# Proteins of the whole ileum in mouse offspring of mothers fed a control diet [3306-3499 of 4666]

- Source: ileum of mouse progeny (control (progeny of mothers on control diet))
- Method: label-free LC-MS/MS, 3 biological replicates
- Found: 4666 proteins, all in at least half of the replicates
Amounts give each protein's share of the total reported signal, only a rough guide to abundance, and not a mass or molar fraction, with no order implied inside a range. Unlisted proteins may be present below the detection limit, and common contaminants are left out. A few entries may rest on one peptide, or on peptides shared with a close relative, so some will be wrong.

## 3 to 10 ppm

- A1cf
- Aamdc
- Acad10
- Adgrg4
- Adh4
- Ado
- Akt2
- Alg10b
- Amn
- Arhgef5
- Armh3
- Arsb
- Ascc3
- Bcap29
- Bola2
- Brix1
- C1galt1
- Calu
- Cc2d1b
- Ccdc25
- Cd59a
- Cdk5rap2
- Cdk7
- Cfap20
- Chpt1
- Clec2d
- Cnih4
- Cog6
- Cog8
- Col6a4
- Coq3
- Coq8a
- Coq8b
- Cpsf4
- Crnkl1
- Csnk1d
- Cyp27a1
- Cyp2c55
- Dapk2
- Dbr1
- Defa2
- Dgkz
- Dhdh
- Diablo
- Dnajb12
- Dnajc2
- Dnmt1
- Ear1
- Ear2
- Egfr
- Elovl5
- Espn
- Exosc10
- Exosc3
- F2
- Fam210a
- Fhl2
- Fhod1
- Fmnl1
- Fmo1
- Gadd45gip1
- Ganc
- Glmp
- Gns
- Gorasp1
- Gpr89
- Gramd2b
- Grm1
- Grn
- Grtp1
- H2-DMb1
- Hao2
- Heatr5b
- Hint3
- Htt
- Hvcn1
- Hydin
- Icam2
- Igkv6-17
- Il2rg
- Irf3
- Itgam
- Ivns1abp
- Larp4
- Ldah
- Leo1
- Lias
- Lims2
- Lpar1
- Lsm7
- Lyar
- Mapre3
- Mesd
- Mfn1
- Mink1
- Mmp7
- Mocos
- Mrgprf
- Mrpl16
- Mrpl55
- Mrps15
- Ndufaf2
- Nfia
- Ngly1
- Nmes1
- Nr3c1
- Nrf1
- Nudt14
- Nudt16l1
- Nudt3
- Oas1b
- Oasl1
- Odr4
- Opa3
- Osbpl11
- P01674 (Ig kappa chain V-III region PC 2154)
- P01864 (Ig gamma-2A chain C region secreted form)
- P18525 (Ig heavy chain V region 5-84)
- Pabpn1
- Panx1
- Pars2
- Pex16
- Pex5
- Pfdn5
- Pgam5
- Pias1
- Plbd2
- Polr2a
- Ppil4
- Ppp2cb
- Ppp2r3d
- Ppp6r1
- Prpf3
- Ptk6
- Ptk7
- Pus1
- Rab3a
- Rab3gap1
- Rbm22
- Rbm42
- Rdh5
- Rgs18
- Rock1
- Rufy3
- Septin4
- Serpina6
- Sh3bp1
- Sidt2
- Slc12a6
- Slc26a3
- Slc2a2
- Slc35a1
- Slirp
- Smap2
- Sp100
- Sparcl1
- Spef2
- Srsf4
- Srxn1
- Stk17b
- Strip1
- Strn4
- Stx5
- Sun1
- Supt6h
- Syn2
- Syngr3
- Tax1bp1
- Tbca
- Tcea3
- Tfb1m
- Thyn1
- Tle4
- Tmed5
- Tmem147
- Tppp
- Ttc39b
- Txnrd2
- Ubl5
- Ufd1
- Vnn1
- Vps18
- Vps33b
- Vps4a
- Vsig10
- Wasl
- Xrn1
- Zfyve1
- Zmiz1
- Znf703
- Zpr1
- Zranb2
- Zyg11b
- Zyx